# Rattus norvegicus Agap2 (Arf-GAP with GTPase, ANK repeat and PH domain-containing protein 2)

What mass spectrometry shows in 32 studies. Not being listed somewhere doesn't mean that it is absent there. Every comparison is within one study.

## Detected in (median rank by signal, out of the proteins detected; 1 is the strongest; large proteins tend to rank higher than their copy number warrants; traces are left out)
- lateral septum; #550 of 3800 (1 study)
- medial amygdala; #900 of 4500 (1 study)
- hippocampus; #950 of 4600 (8 studies, middle half 790 to 1100)
- frontal cortex; #1200 of 5800 (2 studies, 590 to 1800)
- nucleus accumbens; #1300 of 5900 (2 studies, 1000 to 1500)
- neocortex; #1000 of 3300 (1 study)
- cerebral cortex; #1400 of 3900 (1 study)
- medial prefrontal cortex; #1500 of 4500 (1 study)
- brain; #1300 of 3300 (8 studies, middle half 1100 to 1500)
- cortical neurons; #2100 of 4700 (1 study)
- thymus; #2300 of 3800 (1 study)
- cerebellum molecular layer; #2800 of 5100 (1 study)
- spinal cord; #3800 of 6200 (3 studies, 2600 to 4800)

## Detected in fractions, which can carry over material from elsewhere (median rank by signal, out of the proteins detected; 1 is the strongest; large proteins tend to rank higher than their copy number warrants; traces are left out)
- frontal cortex, synaptosomes; #450 of 6700 (1 study)
- cultured neurons, membranes; #490 of 2300 (1 study)
- hippocampus, synaptosomes; #480 of 2100 (1 study)
- hippocampus, synaptoneurosomes; #640 of 3800 (1 study)

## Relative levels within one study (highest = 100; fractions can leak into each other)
- brain 100, skeletal muscle 67, spleen 11

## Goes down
- NHE6 knockout vs wild type — hippocampus of 8.5-month-old male rats — 1.3× (n=7)

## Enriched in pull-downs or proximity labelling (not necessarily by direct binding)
- wild-type 14-3-3 pull-down vs K49E mutant 14-3-3 pull-down, both with vehicle — GST-14-3-3 epsilon pull-downs from cortical neuron lysate of embryonic rats — quantified only in WT vehicle (n=3)